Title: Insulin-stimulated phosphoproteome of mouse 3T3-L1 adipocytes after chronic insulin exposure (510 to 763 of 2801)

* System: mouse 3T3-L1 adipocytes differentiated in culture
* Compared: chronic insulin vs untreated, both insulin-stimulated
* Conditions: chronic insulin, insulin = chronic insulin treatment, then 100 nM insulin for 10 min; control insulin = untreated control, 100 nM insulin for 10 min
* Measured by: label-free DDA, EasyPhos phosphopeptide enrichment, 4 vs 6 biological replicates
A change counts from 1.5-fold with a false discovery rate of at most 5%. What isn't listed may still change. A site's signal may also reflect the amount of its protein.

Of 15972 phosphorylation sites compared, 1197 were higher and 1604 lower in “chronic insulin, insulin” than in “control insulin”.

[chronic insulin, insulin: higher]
Jcad S1165 [Q5DTX6]: 2.5x, 4/4 agree; Alpl S110 [P09242]: 2.5x, 3/3 agree; Palm S248 [Q9Z0P4]: 2.5x, 4/4 agree; Ripk2 S362 [P58801]: 2.5x, 2/2 agree; Prrx1 S21 [P63013]: 2.5x, 4/4 agree; Bod1l S2898 [E9Q6J5]: 2.5x, 4/4 agree; Foxc2 S239 [Q61850]: 2.5x, 4/4 agree; Zc3h13 S1516 [E9Q784]: 2.5x, 2/2 agree; Ubqln2 S25 [Q9QZM0]: 2.5x, 4/4 agree; Snap23 S112 [O09044]: 2.5x, 4/4 agree; Thrap3 S55 [Q569Z6]: 2.5x, 4/4 agree; Ahnak S5512 [E9Q616]: 2.5x, 4/4 agree; Tmcc1 S134 [Q69ZZ6]: 2.5x, 4/4 agree; Leo1 S66 [Q5XJE5]: 2.5x, 4/4 agree; Elf4 S646 [Q9Z2U4]: 2.5x, 3/3 agree; Pom121 S413 [Q8K3Z9]: 2.5x, 4/4 agree; Sf3b2 S292 [Q3UJB0]: 2.5x, 4/4 agree.
Foxc2 S231 [Q61850]: 2.5x, 4/4 agree; Fth1 S114 [P09528]: 2.5x, 4/4 agree; Bag3 S179 [Q9JLV1]: 2.5x, 4/4 agree; Map1a T1003 [Q9QYR6]: 2.5x, 4/4 agree; Enah S355 [Q03173]: 2.5x, 4/4 agree; Tubb5 T55 [P99024]: 2.5x, 3/3 agree; Pgrmc1 S54 [O55022]: 2.5x, 4/4 agree; Tfeb S121 [Q9R210]: 2.4x, 4/4 agree; Nupr1 S58 [Q9WTK0]: 2.4x, 4/4 agree; Szrd1 S107 [Q6NXN1]: 2.4x, 4/4 agree; Jcad S351 [Q5DTX6]: 2.4x, 4/4 agree; Eps15l1 S671 [Q60902]: 2.4x, 3/3 agree; Fam13c S406 [Q9DBR2]: 2.4x, 4/4 agree; Peg10 S30 [Q7TN75]: 2.4x, 4/4 agree; Layn S299 [Q8C351]: 2.4x, 4/4 agree; Ccdc6 T342 [D3YZP9]: 2.4x, 2/2 agree; Arid4b S839 [A2CG63]: 2.4x, 4/4 agree.
Zfp36l2 S127 [P23949]: 2.4x, 4/4 agree; Clip1 S311 [Q922J3]: 2.4x, 3/3 agree; Slain2 S354 [Q8CI08]: 2.4x, 4/4 agree; Nol9 S93 [Q3TZX8]: 2.4x, 2/2 agree; Fhip1b S900 [Q3U2I3]: 2.4x, 4/4 agree; Rfc2 S103 [Q9WUK4]: 2.4x, 4/4 agree; Tnks1bp1 T238 [P58871]: 2.4x, 4/4 agree; Nav3 S1189 [Q80TN7]: 2.4x, 3/3 agree; Mrgbp S191 [Q9DAT2]: 2.4x, 4/4 agree; Tacc1 S45 [Q6Y685]: 2.4x, 3/3 agree; Palm S108 [Q9Z0P4]: 2.4x, 4/4 agree; Tpr S2111 [F6ZDS4]: 2.4x, 4/4 agree; Pcm1 S859 [Q9R0L6]: 2.4x, 3/3 agree; Atxn2l S337 [Q7TQH0]: 2.4x, 4/4 agree; Eno1 Y44 [P17182]: 2.4x, 3/3 agree; Apc S2473 [Q61315]: 2.4x, 4/4 agree; Elf4 S187 [Q9Z2U4]: 2.4x, 4/4 agree.
Slain2 S378 [Q8CI08]: 2.4x, 4/4 agree; Nufip2 S215 [Q5F2E7]: 2.4x, 4/4 agree; Foxo3 S283 [Q9WVH4]: 2.4x, 3/3 agree; Map4 T847 [P27546]: 2.4x, 4/4 agree; Rps10 Y12 [P63325]: 2.4x, 4/4 agree; Tmf1 S926 [B9EKI3]: 2.4x, 4/4 agree; Zcchc8 S503 [Q9CYA6]: 2.4x, 4/4 agree; Col1a2 T1289 [Q01149]: 2.3x, 2/2 agree; Cycs Y98 [P62897]: 2.3x, 4/4 agree; Mif S14 [P34884]: 2.3x, 4/4 agree; Map1a S611 [Q9QYR6]: 2.3x, 4/4 agree; Pcm1 S1855 [Q9R0L6]: 2.3x, 4/4 agree; Washc2 S157 and/or S159 [Q6PGL7]: 2.3x, 4/4 agree; Ahnak S5198 [E9Q616]: 2.3x, 4/4 agree; Zranb2 S293 [Q9R020]: 2.3x, 4/4 agree; Cep162 S160 and/or S163 [Q6ZQ06]: 2.3x, 4/4 agree; Map1a S999 [Q9QYR6]: 2.3x, 4/4 agree.
Map4 S517 [P27546]: 2.3x, 4/4 agree; Ndrg1 S330 [Q62433]: 2.3x, 4/4 agree; Tob1 T204 [Q61471]: 2.3x, 3/3 agree; Lrrfip2 T114 [Q91WK0]: 2.3x, 3/3 agree; Aff1 S132 [O88573]: 2.3x, 4/4 agree; Mrtfb S209 [P59759]: 2.3x, 3/3 agree; Vti1b S145 [O88384]: 2.3x, 4/4 agree; Glcci1 S136 and/or S139 [Q8K3I9]: 2.3x, 4/4 agree; Sorbs1 T1207 [Q62417]: 2.3x, 4/4 agree; Pcm1 S116 [Q9R0L6]: 2.3x, 4/4 agree; Ahnak S2000 [E9Q616]: 2.3x, 4/4 agree; Atxn2l S683 [Q7TQH0]: 2.3x, 4/4 agree; Tgoln2 S276 [Q62314]: 2.3x, 4/4 agree; Cars1 S390 [Q9ER72]: 2.3x, 4/4 agree; Sipa1l3 S1358 [G3X9J0]: 2.3x, 4/4 agree; Fip1l1 S483 [Q9D824]: 2.3x, 4/4 agree; Golgb1 S2989 [E9PVZ8]: 2.3x, 4/4 agree.
Zfp36l2 S280 and/or S286 [P23949]: 2.3x, 4/4 agree; Nufip2 S113 [Q5F2E7]: 2.3x, 4/4 agree; Ahnak S385 [E9Q616]: 2.3x, 4/4 agree; Eif4enif1 S137 [Q9EST3]: 2.3x, 4/4 agree; Eif4b S93 [Q8BGD9]: 2.3x, 4/4 agree; Ppp1r12a S299 [Q9DBR7]: 2.3x, 4/4 agree; Tmf1 T927 [B9EKI3]: 2.3x, 4/4 agree; Bod1l S2686 and/or S2689 [E9Q6J5]: 2.3x, 4/4 agree; Map1a S667 [Q9QYR6]: 2.3x, 4/4 agree; Tsc22d4 S165 [Q9EQN3]: 2.3x, 4/4 agree; Msl3 S404 [Q9WVG9]: 2.3x, 4/4 agree; Prrc2a S1118 [Q7TSC1]: 2.3x, 4/4 agree; M6pr S268 [P24668]: 2.3x, 4/4 agree; Vcf1 S62 and/or S64 [A2A6P4]: 2.3x, 4/4 agree; Tnks1bp1 T245 [P58871]: 2.3x, 4/4 agree; Rtn4 S768 [Q99P72]: 2.2x, 4/4 agree; Zfp36l2 S430 [P23949]: 2.2x, 4/4 agree.
Jmjd1c S436 [Q69ZK6]: 2.2x, 4/4 agree; Lrrfip2 S91 [Q91WK0]: 2.2x, 3/3 agree; Phf10 S21 [Q9D8M7]: 2.2x, 3/3 agree; Creb3l2 S191 [Q8BH52]: 2.2x, 4/4 agree; Clip2 T178 [Q9Z0H8]: 2.2x, 4/4 agree; Tfeb S113 [Q9R210]: 2.2x, 4/4 agree; Ahnak S3088 [E9Q616]: 2.2x, 4/4 agree; Dync1li1 S405 [Q8R1Q8]: 2.2x, 4/4 agree; Mef2d S192 [Q63943]: 2.2x, 3/3 agree; Zranb2 S294 [Q9R020]: 2.2x, 4/4 agree; Prrc2a S378 [Q7TSC1]: 2.2x, 4/4 agree; Zranb2 S290 [Q9R020]: 2.2x, 4/4 agree; Atn1 S107 [O35126]: 2.2x, 4/4 agree; Pcm1 S68 [Q9R0L6]: 2.2x, 4/4 agree; Zfp36l2 S59 [P23949]: 2.2x, 4/4 agree; Il10rb S334 [Q61190]: 2.2x, 4/4 agree; Golgb1 S1792 [E9PVZ8]: 2.2x, 4/4 agree.
Clint1 Y301 [Q99KN9]: 2.2x, 4/4 agree; R3hdm1 T109 [E9Q9Q2]: 2.2x, 4/4 agree; Prag1 Y391 [Q571I4]: 2.2x, 4/4 agree; Tjp2 Y1134 [Q9Z0U1]: 2.2x, 4/4 agree; Sync S32 [Q9EPM5]: 2.2x, 4/4 agree; Spats2 S123 [Q8K1N4]: 2.2x, 4/4 agree; Trak1 S532 [Q6PD31]: 2.2x, 4/4 agree; Bag3 T291 and/or S297 [Q9JLV1]: 2.2x, 4/4 agree.

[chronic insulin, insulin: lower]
Irs1 S307 [P35569]: 4.7x, 4/4 agree; Hdac6 S21 [Q9Z2V5]: 4.6x, 2/2 agree; Immt S387 [Q8CAQ8]: 4.6x, 3/3 agree; Ints10 S231 [Q8K2A7]: 4.6x, 3/3 agree; Crtc2 T502 [Q3U182]: 4.6x, 4/4 agree; Phldb1 S431 [Q6PDH0]: 4.6x, 4/4 agree; Nelfa T277 [Q8BG30]: 4.6x, 4/4 agree; Osbpl5 S67 [Q9ER64]: 4.6x, 4/4 agree; Cep350 S1259 [E9Q309]: 4.6x, 3/3 agree; Arhgef17 S324 [Q80U35]: 4.6x, 3/3 agree; Rhbdf2 S357 [Q80WQ6]: 4.6x, 3/3 agree; Mical3 S1216 [Q8CJ19]: 4.5x, 4/4 agree; Numa1 S1974 [E9Q7G0]: 4.5x, 4/4 agree; Szt2 S2135 [A2A9C3]: 4.5x, 2/2 agree; Dock7 S1382 [Q8R1A4]: 4.5x, 3/3 agree; Crtc3 S391 [Q91X84]: 4.5x, 4/4 agree; Map3k1 S517 [P53349]: 4.5x, 2/2 agree; Fam13a S287 [Q8BGI4]: 4.5x, 4/4 agree; Tns1 S1075 [E9Q0S6]: 4.5x, 3/3 agree; Pikfyve S23 [Q9Z1T6]: 4.5x, 4/4 agree; Crtc3 T394 [Q91X84]: 4.4x, 4/4 agree; Srsf11 S235 [E9Q6E5]: 4.4x, 4/4 agree; Ncor1 S70 [Q60974]: 4.4x, 2/2 agree; Myef2 S16 [Q8C854]: 4.4x, 4/4 agree; Rilpl1 S7 [Q9JJC6]: 4.4x, 3/3 agree; Immt S113 [Q8CAQ8]: 4.4x, 4/4 agree; Smcr8 S491 [Q3UMB5]: 4.4x, 4/4 agree; Arhgef12 S637 [Q8R4H2]: 4.4x, 2/2 agree.
Irs1 S325 [P35569]: 4.4x, 4/4 agree; Tulp3 S167 [O88413]: 4.4x, 2/2 agree; Cavin1 S38 [O54724]: 4.4x, 4/4 agree; Abca1 S1145 [P41233]: 4.3x, 2/2 agree; Map3k2 S153 [Q61083]: 4.3x, 4/4 agree; Arhgap29 S1149 [Q8CGF1]: 4.3x, 3/3 agree; Ahctf1 S1931 [Q8CJF7]: 4.3x, 3/3 agree; Sec16a S1384 [E9QAT4]: 4.3x, 2/2 agree; Tnks1bp1 S1024 [P58871]: 4.3x, 3/3 agree; Cblb S483 [Q3TTA7]: 4.3x, 4/4 agree; Rps6 S236 [P62754]: 4.3x, 4/4 agree; Wiz S1016 [O88286]: 4.3x, 4/4 agree; Slmap S148 [Q3URD3]: 4.3x, 4/4 agree; Ric1 S1016 [Q69ZJ7]: 4.3x, 3/3 agree; Timm17b T155 [Q9Z0V7]: 4.3x, 4/4 agree; Fus T290 [P56959]: 4.3x, 3/3 agree; Irs2 S1190 [P81122]: 4.2x, 2/2 agree; Gapvd1 S746 [Q6PAR5]: 4.2x, 2/2 agree; Pnn S96 [O35691]: 4.2x, 4/4 agree; Riox1 S107 [Q9JJF3]: 4.2x, 4/4 agree; Slc20a2 S324 [Q80UP8]: 4.2x, 3/3 agree; Phc3 S312 [Q8CHP6]: 4.2x, 4/4 agree; Mtss2 T560 [Q6P9S0]: 4.2x, 2/2 agree; Hmga1 T39 [P17095]: 4.2x, 4/4 agree; Sphk2 S379 [Q9JIA7]: 4.2x, 4/4 agree; Pds5b S1182 [Q4VA53]: 4.2x, 3/3 agree; Hmgxb4 S490 [Q80Y32]: 4.2x, 2/2 agree; Setd1a T1174 [E9PYH6]: 4.2x, 4/4 agree.
Oxr1 S202 [Q4KMM3]: 4.2x, 3/3 agree; Numa1 T1976 [E9Q7G0]: 4.2x, 2/2 agree; Brwd1 S697 [Q921C3]: 4.2x, 4/4 agree; Scrib S1287 [Q80U72]: 4.2x, 4/4 agree; Irs1 S302 [P35569]: 4.2x, 4/4 agree; Arhgef12 T189 [Q8R4H2]: 4.2x, 2/2 agree; Psma1 S247 [Q9R1P4]: 4.2x, 4/4 agree; Tbc1d4 S673 [Q8BYJ6]: 4.1x, 4/4 agree; Tns1 S1054 [E9Q0S6]: 4.1x, 4/4 agree; Samd4b S587 [Q80XS6]: 4.1x, 2/2 agree; Psmf1 S189 [Q8BHL8]: 4.1x, 4/4 agree; Mepce S126 [Q8K3A9]: 4.1x, 4/4 agree; Nfatc3 T343 [P97305]: 4.1x, 4/4 agree; Camlg S146 [P49070]: 4.1x, 3/3 agree; Irs1 S1096 [P35569]: 4.1x, 4/4 agree; Nup50 S234 [Q9JIH2]: 4x, 4/4 agree; Cdc42bpa S1651 [Q3UU96]: 4x, 4/4 agree; Arid4a S146 [F8VPQ2]: 4x, 4/4 agree; Ehbp1l1 S1460 [Q99MS7]: 4x, 4/4 agree; Slc30a6 S382 [Q8BJM5]: 4x, 3/3 agree; Dab2ip S747 [Q3UHC7]: 4x, 4/4 agree; Yap1 S378 [P46938]: 4x, 3/3 agree; Pde3b S273 [Q61409]: 4x, 4/4 agree; Tns2 Y456 [Q8CGB6]: 4x, 3/3 agree; Plekhg3 S1141 [Q4VAC9]: 4x, 4/4 agree; Pde3b S274 [Q61409]: 4x, 4/4 agree; Nrip1 S808 [Q8CBD1]: 4x, 4/4 agree; Rps6 S240 [P62754]: 4x, 4/4 agree.
Parg S297 [O88622]: 4x, 4/4 agree; Gga2 S414 [Q6P5E6]: 3.9x, 4/4 agree; Rps6 S247 [P62754]: 3.9x, 4/4 agree; Sipa1l1 S288 [Q8C0T5]: 3.9x, 2/2 agree; Sh3bp5 S354 [Q9Z131]: 3.9x, 3/3 agree; Dcaf6 S336 [Q9DC22]: 3.9x, 4/4 agree; Ccnl1 S429 [Q52KE7]: 3.9x, 3/3 agree; Ccnl1 S430 [Q52KE7]: 3.9x, 3/3 agree; Rps6ka4 T687 [Q9Z2B9]: 3.9x, 4/4 agree; Tom1 S160 and/or T164 [O88746]: 3.9x, 4/4 agree; Arfip2 T75 [Q8K221]: 3.9x, 3/3 agree; Wnk4 S676 [Q80UE6]: 3.9x, 4/4 agree; Tbc1d4 T759 [Q8BYJ6]: 3.9x, 4/4 agree; Sh3pxd2a S546 [O89032]: 3.9x, 4/4 agree; Dmtn S29 [Q9WV69]: 3.9x, 4/4 agree; Aspscr1 S279 [Q8VBT9]: 3.9x, 4/4 agree; Rai1 S1332 [Q61818]: 3.9x, 4/4 agree; Sos1 S1215 [Q62245]: 3.9x, 4/4 agree; Gab1 Y660 [Q9QYY0]: 3.9x, 4/4 agree; Bod1l S632 [E9Q6J5]: 3.9x, 4/4 agree; Irs1 S887 [P35569]: 3.9x, 4/4 agree; Plekhg3 S1138 [Q4VAC9]: 3.8x, 3/3 agree; Hip1 S320 [Q8VD75]: 3.8x, 2/2 agree; Ptdss2 S16 [Q9Z1X2]: 3.8x, 4/4 agree; Pdzd2 S2193 [E9Q1M1]: 3.8x, 2/2 agree; Morc2a S737 and/or S741 [Q69ZX6]: 3.8x, 4/4 agree; Cdc23 T596 [Q8BGZ4]: 3.8x, 2/2 agree; Tns2 S835 [Q8CGB6]: 3.8x, 4/4 agree.
Mideas T647 and/or S653 [E9Q2I4]: 3.8x, 4/4 agree; Tns2 S820 [Q8CGB6]: 3.8x, 4/4 agree; Pitpnm2 S1263 [Q6ZPQ6]: 3.8x, 3/3 agree; Pdxdc1 T691 [Q99K01]: 3.8x, 4/4 agree; Akap11 S434 [E9Q774]: 3.8x, 4/4 agree; Mybbp1a S1325 [Q7TPV4]: 3.8x, 3/3 agree; Znf592 S78 [Q8BHZ4]: 3.8x, 2/2 agree; Sash1 S1020 [P59808]: 3.8x, 4/4 agree; Nos3 S1176 [P70313]: 3.8x, 4/4 agree; Mindy1 S103 [Q76LS9]: 3.8x, 4/4 agree; Phf2 S651 [Q9WTU0]: 3.7x, 3/3 agree; Larp1b S184 [F6U5V1]: 3.7x, 3/3 agree; Zmynd8 S553 [A2A484]: 3.7x, 4/4 agree; Fam193a S648 [Q8CGI1]: 3.7x, 4/4 agree; Trip11 S1961 [E9Q512]: 3.7x, 4/4 agree.